CTHT_0026330 – Coatomer subunit delta in Chaetomium thermophilum [G0S6I4]

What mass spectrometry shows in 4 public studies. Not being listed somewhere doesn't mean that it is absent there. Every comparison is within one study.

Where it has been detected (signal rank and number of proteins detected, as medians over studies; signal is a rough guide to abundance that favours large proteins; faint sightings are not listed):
- cultured cells: rank 670 of 5000 (1 study)
- mycelium: rank 730 of 3700 (1 study)

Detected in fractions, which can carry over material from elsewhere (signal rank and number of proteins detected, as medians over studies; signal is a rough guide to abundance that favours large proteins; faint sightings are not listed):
- cultured cells, high-molecular-weight SEC fractions: rank 270 of 3000 (1 study)

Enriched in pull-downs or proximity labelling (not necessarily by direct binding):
- anti-FLAG pull-downs from Chaetomium thermophilum membranes | SND3-TwinStrep/CCDC47-FLAG pull-down vs wild-type control pull-down | 2.9x (n=4)